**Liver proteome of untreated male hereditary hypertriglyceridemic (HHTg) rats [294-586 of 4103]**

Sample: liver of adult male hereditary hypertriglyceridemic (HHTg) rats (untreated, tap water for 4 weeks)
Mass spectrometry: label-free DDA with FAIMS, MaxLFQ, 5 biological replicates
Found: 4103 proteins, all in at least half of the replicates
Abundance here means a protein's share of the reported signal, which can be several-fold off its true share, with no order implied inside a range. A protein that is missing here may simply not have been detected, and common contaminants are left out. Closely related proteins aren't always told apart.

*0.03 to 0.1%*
A0A0G2JUZ5
Alpha-1-macroglobulin (A1m) [Q63041]
Kynurenine/alpha-aminoadipate aminotransferase, mitochondrial (Aadat) [Q64602]
Alpha-aminoadipic semialdehyde synthase, mitochondrial (Aass) [A2VCW9]
4-aminobutyrate aminotransferase, mitochondrial (Abat) [P50554]
Acyl-CoA dehydrogenase family member 11 (Acad11) [B3DMA2]
Short/branched chain specific acyl-CoA dehydrogenase, mitochondrial (Acadsb) [P70584]
Very long-chain specific acyl-CoA dehydrogenase, mitochondrial (Acadvl) [P45953]
Cytoplasmic aconitate hydratase (Aco1) [Q63270]
Aconitate hydratase, mitochondrial (Aco2) [Q9ER34]
Long-chain-fatty-acid--CoA ligase 5 (Acsl5) [O88813]
Acyl-CoA synthetase short-chain family member 3, mitochondrial (Acss3) [A0A0G2K047]
Alpha-actinin-4 (Actn4) [Q9QXQ0]
Aminoacylase-1A (Acy1a) [Q6AYS7]
Disintegrin and metalloproteinase domain-containing protein 10 (Adam10) [Q10743]
Alcohol dehydrogenase class-3 (Adh5) [P12711]
Glycogen debranching enzyme (Agl) [D4AEH9]
Apoptosis-inducing factor 1, mitochondrial (Aifm1) [Q9JM53]
Adenylate kinase 4, mitochondrial (Ak4) [Q9WUS0]
Aldo-keto reductase family 1 member A1 (Akr1a1) [P51635]
Aflatoxin B1 aldehyde reductase member 2 (Akr7a2) [Q8CG45]
Aldo-keto reductase family 7 member A3 (Akr7a3) [P38918]
Delta-aminolevulinic acid dehydratase (Alad) [P06214]
Aldehyde dehydrogenase, cytosolic 1 (Aldh1a7) [P13601]
Alpha-methylacyl-CoA racemase (Amacr) [P70473]
Annexin A6 (Anxa6) [P48037]
Apolipoprotein E (Apoe) [P02650]
Rho GDP-dissociation inhibitor 1 (Arhgdia) [Q5XI73]
Aspartate dehydrogenase domain-containing protein (Aspdh) [Q5I0J9]
ATP synthase F(1) complex subunit gamma, mitochondrial (Atp5f1c) [P35435]
ATP synthase F(1) complex subunit delta, mitochondrial (Atp5f1d) [P35434]
ATP synthase F(1) complex subunit epsilon, mitochondrial (Atp5f1e) [P29418]
ATP synthase F(0) complex subunit g, mitochondrial (Atp5mg) [Q6PDU7]
ATP synthase F(0) complex subunit k, mitochondrial (Atp5mk) [Q9JJW3]
ATP synthase peripheral stalk subunit b, mitochondrial (Atp5pb) [P19511]
Methylglutaconyl-CoA hydratase, mitochondrial (Auh) [F1LU71]
2-oxoisovalerate dehydrogenase subunit beta, mitochondrial (Bckdhb) [P35738]
S-methylmethionine--homocysteine S-methyltransferase BHMT2 (Bhmt2) [Q68FT5]
Complement component 1 Q subcomponent-binding protein, mitochondrial (C1qbp) [O35796]
Complement C3 (C3) [P01026]
Calmodulin-3 (Calm3/Calm2/Calm1) [P0DP31]
Calnexin (Canx) [P35565]
Cystathionine beta-synthase (Cbs) [P32232]
T-complex protein 1 subunit delta (Cct4) [Q7TPB1]
T-complex protein 1 subunit zeta (Cct6a) [Q3MHS9]
Pyrethroid hydrolase Ces2a (Ces2a) [Q8K3R0]
Cofilin-1 (Cfl1) [P45592]
Chromogranin-A (Chga) [P10354]
CDGSH iron-sulfur domain-containing protein 1 (Cisd1) [B0K020]
Clathrin heavy chain 1 (Cltc) [P11442]
UMP-CMP kinase (Cmpk1) [Q4KM73]
Cytosolic non-specific dipeptidase (Cndp2) [Q6Q0N1]
Canopy FGF signaling regulator 2 (Cnpy2) [A0JN30]
Cytochrome c oxidase subunit 5B, mitochondrial (Cox5b) [P12075]
Cox6b1 [D3ZD09]
Cytochrome c oxidase subunit 6C-2 (Cox6c2) [P11951]
Carnitine O-palmitoyltransferase 2, mitochondrial (Cpt2) [P18886]
Cysteine-rich protein 2 (Crip2) [P36201]
Citrate synthase, mitochondrial (Cs) [Q8VHF5]
Cysteine sulfinic acid decarboxylase (Csad) [Q64611]
Cytochrome P450 2A1 (Cyp2a1) [P11711]
Cytochrome P450 2B3 (Cyp2b3) [P13107]
Cytochrome P450 2C13, male-specific (Cyp2c13) [P20814]
L-xylulose reductase (Dcxr) [Q920P0]
N(G),N(G)-dimethylarginine dimethylaminohydrolase 1 (Ddah1) [O08557]
Dehydrogenase/reductase SDR family member 4 (Dhrs4) [Q8VID1]
Dihydrolipoyl dehydrogenase, mitochondrial (Dld) [Q6P6R2]
Dihydrolipoyllysine-residue succinyltransferase component of 2-oxoglutarate dehydrogenase complex, mitochondrial (Dlst) [Q01205]
Dihydropyrimidinase-related protein 2 (Dpysl2) [P47942]
Destrin (Dstn) [Q7M0E3]
Delta(3,5)-Delta(2,4)-dienoyl-CoA isomerase, mitochondrial (Ech1) [Q62651]
Enoyl CoA hydratase domain containing 2 (Echdc2) [D3ZIL6]
Enoyl-CoA hydratase domain-containing protein 3, mitochondrial (Echdc3) [Q3MIE0]
Elongation factor 1-beta (Eef1b2) [A6IPG1]
Elongation factor 1-delta (Eef1d) [Q68FR9]
Elongation factor 1-gamma (Eef1g) [Q68FR6]
RNA helicase (Eif4a1) [Q6P3V8]
Eukaryotic translation initiation factor 5A-1 (Eif5a) [Q3T1J1]
S-formylglutathione hydrolase (Esd) [B0BNE5]
Electron transfer flavoprotein-ubiquinone oxidoreductase, mitochondrial (Etfdh) [Q6UPE1]
Fatty acid-binding protein, brain (Fabp7) [P55051]
Oxaloacetate tautomerase FAHD1, mitochondrial (Fahd1) [Q6AYQ8]
Farnesyl pyrophosphate synthase (Fdps) [P05369]
Fibrinogen gamma chain (Fgg) [P02680]
Peptidyl-prolyl cis-trans isomerase (Fkbp2) [D3ZZR9]
Flavin-containing monooxygenase 3 (Fmo3) [Q9EQ76]
Guanidinoacetate N-methyltransferase (Gamt) [P10868]
Glucosidase II alpha subunit (Ganab) [D3ZAN3]
Glucokinase regulatory protein (Gckr) [Q07071]
Glycerol kinase (Gk) [Q63060]
Glutaminase liver isoform, mitochondrial (Gls2) [P28492]
Glycerate kinase (Glyctk) [Q0VGK3]
Guanine nucleotide-binding protein G(i) subunit alpha-2 (Gnai2) [P04897]
Glycerol-3-phosphate dehydrogenase (Gpd1l) [D3ZAP9]
Glutathione S-transferase omega-1 (Gsto1) [Q9Z339]
Histone H2A (H2afx) [D3ZXP3]
Histone H2A.Z (H2az1) [P0C0S7]
Hydroxyacylglutathione hydrolase, mitochondrial (Hagh) [O35952]
Histidine ammonia-lyase (Hal) [P21213]
3-hydroxyisobutyrate dehydrogenase, mitochondrial (Hibadh) [P29266]
Hydroxymethylglutaryl-CoA lyase, mitochondrial (Hmgcl) [P97519]
Heterogeneous nuclear ribonucleoprotein A3 (Hnrnpa3) [Q6URK4]
Haptoglobin (Hp) [P06866]
Hemopexin (Hpx) [P20059]
17-beta-hydroxysteroid dehydrogenase 13 (Hsd17b13) [Q5M875]
Heat shock protein HSP 90-alpha (Hsp90aa1) [P82995]
Hydroxypyruvate isomerase (Hyi) [F1LZJ4]
Ig gamma-2A chain C region (Igg-2a) [P20760]
IQ motif containing GTPase activating protein 2 (Iqgap2) [F1LW74]
Ketohexokinase (Khk) [Q02974]
Kynureninase (Kynu) [P70712]
Serine beta-lactamase-like protein LACTB, mitochondrial (Lactb) [D3ZFJ6]
Phospholysine phosphohistidine inorganic pyrophosphate phosphatase (Lhpp) [Q5I0D5]
E3 ubiquitin-protein ligase listerin (Ltn1) [F1M9Q3]
Amine oxidase [flavin-containing] A (Maoa) [P21396]
Multiple coagulation factor deficiency protein 2 homolog (Mcfd2) [Q8K5B3]
Calcium uniporter protein (Mcu) [M0RDI5]
C-1-tetrahydrofolate synthase, cytoplasmic (Mthfd1) [P27653]
Myosin light polypeptide 6 (Myl6) [Q64119]
NAD kinase 2, mitochondrial (Nadk2) [Q1HCL7]
Nicotinamide phosphoribosyltransferase (Nampt) [Q80Z29]
Arylamine N-acetyltransferase 1 (Nat1) [P50297]
NADH dehydrogenase [ubiquinone] 1 alpha subcomplex subunit 10, mitochondrial (Ndufa10) [Q561S0]
NADH dehydrogenase [ubiquinone] flavoprotein 2, mitochondrial (Ndufv2) [P19234]
NAD(P) transhydrogenase, mitochondrial (Nnt) [Q5BJZ3]
Sterol-4-alpha-carboxylate 3-dehydrogenase, decarboxylating (Nsdhl) [Q5PPL3]
Ornithine aminotransferase, mitochondrial (Oat) [P04182]
2-oxoglutarate dehydrogenase complex component E1 (Ogdh) [Q5XI78]
Ig kappa chain C region, B allele (P01835)
Phenazine biosynthesis-like domain-containing protein (Pbld) [Q68G31]
Propionyl-CoA carboxylase beta chain, mitochondrial (Pccb) [P07633]
Protein disulfide-isomerase A4 (Pdia4) [P38659]
6-phosphogluconate dehydrogenase, decarboxylating (Pgd) [P85968]
Phosphoglucomutase-1 (Pgm1) [P38652]
Phytanoyl-CoA dioxygenase, peroxisomal (Phyh) [P57093]
Plastin-3 (Pls3) [Q63598]
Mitochondrial-processing peptidase subunit alpha (Pmpca) [P20069]
Serum paraoxonase/arylesterase 1 (Pon1) [P55159]
Serum paraoxonase/arylesterase 2 (Pon2) [Q6AXM8]
NADPH--cytochrome P450 reductase (Por) [P00388]
Peptidyl-prolyl cis-trans isomerase B (Ppib) [P24368]
Peroxiredoxin-2 (Prdx2) [P35704]
Hydroxyproline dehydrogenase (Prodh2) [Q2V057]
Pre-mRNA-processing factor 19 (Prpf19) [Q9JMJ4]
Peroxiredoxin-like 2A (Prxl2a) [Q6AXX6]
Proteasome subunit alpha type-1 (Psma1) [P18420]
Proteasome subunit alpha type-2 (Psma2) [P17220]
Proteasome subunit alpha type-5 (Psma5) [P34064]
Proteasome subunit alpha type-7 (Psma7) [P48004]
Proteasome subunit beta type-2 (Psmb2) [P40307]
26S proteasome non-ATPase regulatory subunit 13 (Psmd13) [B0BN93]
Proteasome activator complex subunit 1 (Psme1) [Q63797]
Proteasome activator complex subunit 2 (Psme2) [Q63798]
Prostaglandin reductase 1 (Ptgr1) [P97584]
Ester hydrolase C11orf54 homolog (Q5U2Q3)
Nicotinate-nucleotide pyrophosphorylase [carboxylating] (Qprt) [Q5I0M2]
Small ribosomal subunit protein RACK1 (Rack1) [P63245]
Ras-related protein Rap-1b (Rap1b) [Q62636]
Retinol-binding protein 1 (Rbp1) [P02696]
Retinol dehydrogenase 5 (Rdh5) [A0A0G2K1R4]
5-hydroxyisourate hydrolase (RGD1309350) [D3ZCS9]
Large ribosomal subunit protein uL1 (Rpl10a) [P62907]
Large ribosomal subunit protein uL5 (Rpl11) [P62914]
Large ribosomal subunit protein uL13 (Rpl13a) [P35427]
Large ribosomal subunit protein eL14 (Rpl14) [Q63507]
Large ribosomal subunit protein eL18 (Rpl18) [P12001]
Large ribosomal subunit protein eL20 (Rpl18a) [P62718]
Large ribosomal subunit protein uL23 (Rpl23a) [P62752]
Large ribosomal subunit protein eL24 (Rpl24) [P83732]
Large ribosomal subunit protein uL24 (Rpl26) [P12749]
Large ribosomal subunit protein eL27 (Rpl27) [P61354]
Large ribosomal subunit protein eL28 (Rpl28) [P17702]
Large ribosomal subunit protein uL3 (Rpl3) [P21531]
Large ribosomal subunit protein eL31 (Rpl31) [P62902]
Large ribosomal subunit protein eL34 (Rpl34) [P11250]
Large ribosomal subunit protein uL29 (Rpl35) [P17078]
Large ribosomal subunit protein uL4 (Rpl4) [P50878]
Large ribosomal subunit protein eL6 (Rpl6) [P21533]
Large ribosomal subunit protein eL8 (Rpl7a) [P62425]
Large ribosomal subunit protein uL2 (Rpl8) [P62919]
Large ribosomal subunit protein uL6 (Rpl9) [P17077]
Large ribosomal subunit protein uL10 (Rplp0) [P19945]
Dolichyl-diphosphooligosaccharide--protein glycosyltransferase subunit 1 (Rpn1) [P07153]
Small ribosomal subunit protein uS17 (Rps11) [P62282]
Small ribosomal subunit protein uS19 (Rps15) [P62845]
Small ribosomal subunit protein uS8 (Rps15a) [P62246]
Small ribosomal subunit protein uS9 (Rps16) [P62250]
Small ribosomal subunit protein eS17 (Rps17) [P04644]
Small ribosomal subunit protein uS13 (Rps18) [P62271]
Small ribosomal subunit protein eS19 (Rps19) [P17074]
Small ribosomal subunit protein uS10 (Rps20) [P60868]
Small ribosomal subunit protein eS25 (Rps25) [P62853]
Small ribosomal subunit protein eS27-like (Rps27l) [P24051]
Small ribosomal subunit protein uS3 (Rps3) [P62909]
Small ribosomal subunit protein eS1 (Rps3a) [P49242]
Small ribosomal subunit protein eS4 (Rps4x) [P62703]
Small ribosomal subunit protein eS6 (Rps6) [P62755]
Small ribosomal subunit protein uS4 (Rps9) [P29314]
Small ribosomal subunit protein uS2 (Rpsa) [P38983]
Ribosome-binding protein 1 (Rrbp1) [F1M853]
RT1 class I, A2 (RT1-A2) [Q6MGB8]
Small COPII coat GTPase SAR1B (Sar1b) [Q5HZY2]
U4/U6.U5 tri-snRNP-associated protein 1 (Sart1) [Q5XIW8]
Succinate dehydrogenase [ubiquinone] iron-sulfur subunit, mitochondrial (Sdhb) [P21913]
L-serine dehydratase/L-threonine deaminase (Sds) [P09367]
Alpha-1-antiproteinase (Serpina1) [P17475]
Serine protease inhibitor A3K (Serpina3k) [P05545]
Sideroflexin-1 (Sfxn1) [Q63965]
Serine hydroxymethyltransferase (Shmt2) [Q5U3Z7]
Tricarboxylate transport protein, mitochondrial (Slc25a1) [P32089]
Mitochondrial ornithine transporter 1 (Slc25a15) [A0A0G2K309]
Mitochondrial carnitine/acylcarnitine carrier protein (Slc25a20) [P97521]
Long-chain fatty acid transport protein 2 (Slc27a2) [P97524]
Long-chain fatty acid transport protein 5 (Slc27a5) [Q9ES38]
Staphylococcal nuclease domain-containing protein 1 (Snd1) [Q66X93]
Translocon-associated protein subunit alpha (Ssr1) [Q7TPJ0]
START domain-containing protein 10 (Stard10) [A0A0G2KB11]
Succinyl-CoA ligase subunit beta (Sucla2) [F1LM47]
Succinate--CoA ligase [ADP/GDP-forming] subunit alpha, mitochondrial (Suclg1) [P13086]
Succinyl-CoA ligase subunit beta (Suclg2) [F1LPV8]
Sulfotransferase 1C1 (Sult1c1) [P50237]
Sulfotransferase 2A6 (Sult2a6) [P22789]
Transaldolase (Taldo1) [Q9EQS0]
Transmembrane protein 205 (Tmem205) [D3ZJZ0]
Thiol S-methyltransferase TMT1B (Tmt1b) [Q562C4]
Torsin-2A (Tor2a) [Q6AYR4]
Tropomyosin alpha-3 chain (Tpm3) [Q63610]
Translationally-controlled tumor protein (Tpt1) [P63029]
Alpha-tocopherol transfer protein (Ttpa) [P41034]
Tubulin alpha-4A chain (Tuba4a) [Q5XIF6]
UDP-glucose 6-dehydrogenase (Ugdh) [O70199]
UDP-glucuronosyltransferase 2B37 (Ugt2b37) [P19488]
Cytochrome b-c1 complex subunit Rieske, mitochondrial (Uqcrfs1) [P20788]
Cytochrome b-c1 complex subunit 6, mitochondrial (Uqcrh) [Q5M9I5]
Vesicle-associated membrane protein-associated protein A (Vapa) [Q9Z270]
Non-selective voltage-gated ion channel VDAC2 (Vdac2) [P81155]
Tryptophan--tRNA ligase, cytoplasmic (Wars1) [Q6P7B0]
Xanthine dehydrogenase/oxidase (Xdh) [P22985]
14-3-3 protein zeta/delta (Ywhaz) [P63102]

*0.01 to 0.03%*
Acyl-coenzyme A thioesterase 2, mitochondrial (Acot2) [O55171]
Aminoacyl tRNA synthase complex-interacting multifunctional protein 2 (Aimp2) [Q32PX2]
ADP-ribosylation factor 1 (Arf1/Arf3/Arf2) [P84079]
Atlastin-3 (Atl3) [Q0ZHH6]
2-oxoisovalerate dehydrogenase subunit alpha, mitochondrial (Bckdha) [P11960]
Adenylyl cyclase-associated protein 1 (Cap1) [Q08163]
T-complex protein 1 subunit beta (Cct2) [Q5XIM9]
Quinone oxidoreductase (Cryz) [Q6AYT0]
Catenin delta 1 (Ctnnd1) [D3ZZZ9]
Dipeptidyl peptidase 1 (Ctsc) [P80067]
Cytochrome c, somatic (Cycs) [P62898]
Sterol 26-hydroxylase, mitochondrial (Cyp27a1) [P17178]
Cytochrome P450 2C70 (Cyp2c70) [P19225]
Dihydrolipoamide acetyltransferase component of pyruvate dehydrogenase complex (Dbt) [B2GV15]
Eukaryotic translation initiation factor 6 (Eif6) [Q3KRD8]
Erp44 [Q5VLR5]
Fibrinogen alpha chain (Fga) [P06399]
Guanine deaminase (Gda) [Q9WTT6]
Lactoylglutathione lyase (Glo1) [Q6P7Q4]
Glucose-6-phosphate isomerase (Gpi) [Q6P6V0]
Glutathione S-transferase Mu 7 (Gstm7) [P08009]
2-Hydroxyacid oxidase 2 (Hao2) [Q07523]
Hemoglobin alpha, adult chain 3 (Hba-a3) [Q63910]
Hypoxia up-regulated protein 1 (Hyou1) [Q63617]
MICOS complex subunit Mic60 (Immt) [Q3KR86]
Marc1 [G3V6I4]
Methylcrotonoyl-CoA carboxylase subunit alpha, mitochondrial (Mccc1) [Q5I0C3]
Methylmalonyl CoA epimerase (Mcee) [D4A197]
Moesin (Msn) [O35763]
Mitochondrial amidoxime reducing component 2 (Mtarc2) [O88994]
Propionyl-CoA carboxylase alpha chain, mitochondrial (Pcca) [P14882]
Protein disulfide-isomerase A5 (Pdia5) [Q5I0H9]
Peptidyl-prolyl cis-trans isomerase F, mitochondrial (Ppif) [P29117]
Protein phosphatase 2 scaffold subunit A alpha (Ppp2r1a) [Q5XI34]
Thioredoxin-dependent peroxide reductase, mitochondrial (Prdx3) [Q9Z0V6]
Proteasome subunit alpha type-6 (Psma6) [P60901]
PYM homolog 1, exon junction complex associated factor (Pym1) [D3ZGY1]
Ras-related protein Rab-1A (Rab1A) [Q6NYB7]
Large ribosomal subunit protein eL19 (Rpl19) [P84100]
Large ribosomal subunit protein eL33 (Rpl35a) [P04646]
Large ribosomal subunit protein eL36 (Rpl36) [P39032]
Large ribosomal subunit protein uL18 (Rpl5) [P09895]
Mitochondrial 2-oxoglutarate/malate carrier protein (Slc25a11) [P97700]
Sulfotransferase 1C2A (Sult1c2a) [Q9WUW9]
Transcription factor A, mitochondrial (Tfam) [Q91ZW1]
Protein-glutamine gamma-glutamyltransferase 2 (Tgm2) [Q9WVJ6]
Transmembrane emp24 domain-containing protein 9 (Tmed9) [Q5I0E7]
Tubulin alpha-1B chain (Tuba1b) [Q6P9V9]
Elongation factor Tu, mitochondrial (Tufm) [P85834]
Thioredoxin, mitochondrial (Txn2) [P97615]
UDP-glucose:glycoprotein glucosyltransferase 1 (Uggt1) [Q9JLA3]
UDP-glucuronosyltransferase 1A6 (Ugt1a6) [P08430]
Integral membrane transport protein UST5r (Ust5r) [Q4KM07]
Vesicle transport through interaction with t-SNAREs homolog 1B (Vti1b) [P58200]